bro-1 Vacuolar protein-sorting protein bro-1, Neurospora crassa

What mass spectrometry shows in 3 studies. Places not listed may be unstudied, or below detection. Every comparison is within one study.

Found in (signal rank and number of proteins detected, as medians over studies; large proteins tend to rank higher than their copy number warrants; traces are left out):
* mycelium — rank 1200 of 3600 (1 study)
* cultured cells — rank 1800 of 3200 (2 studies, 1600 to 2000)
* conidia — rank 2400 of 3600 (1 study)